VIT_13s0019g00520 (Ras-related protein RABE1c) in Vitis vinifera [D7TLX7]

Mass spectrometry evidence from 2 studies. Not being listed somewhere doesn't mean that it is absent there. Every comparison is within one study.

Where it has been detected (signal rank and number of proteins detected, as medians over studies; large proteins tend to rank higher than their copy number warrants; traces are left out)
- leaf petiole  no. 450 of 3900 (1 study)
- leaf petiole (Vitis vinifera with Grapevine red blotch virus)  no. 510 of 4000 (1 study)
- berry mesocarp  no. 400 of 1400 (1 study)
- young leaf (Vitis vinifera with Grapevine red blotch virus)  no. 720 of 2400 (1 study)
- young leaf  no. 790 of 2400 (1 study)
- leaf (Vitis vinifera with Grapevine red blotch virus)  no. 1000 of 3000 (1 study)
- leaf  no. 1200 of 2900 (1 study)

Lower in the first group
- berry mesocarp of Niagara Rosada grapevine | veraison vs pre-veraison | 1.6× (n=3)
- berry mesocarp of Niagara Rosada grapevine | post-veraison vs pre-veraison | 2.3× (n=3)